**Krt2 Keratin, type II cytoskeletal 2 epidermal in Mus musculus**

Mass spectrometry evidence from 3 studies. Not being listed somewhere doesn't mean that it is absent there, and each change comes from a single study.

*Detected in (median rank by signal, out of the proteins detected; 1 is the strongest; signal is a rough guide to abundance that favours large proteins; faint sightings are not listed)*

• ear dermis | rank 3 of 2000 (1 study)
• back skin | rank 54 of 3600 (1 study)
• saliva | rank 92 of 2700 (1 study)
• forepaw | rank 480 of 3500 (1 study)

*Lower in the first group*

• RDEB vs wild type, 3-4 weeks old — forepaws of mice — 2.6x (n=3)
• RDEB vs wild type, 10 weeks old — forepaws of mice — 42x (n=3)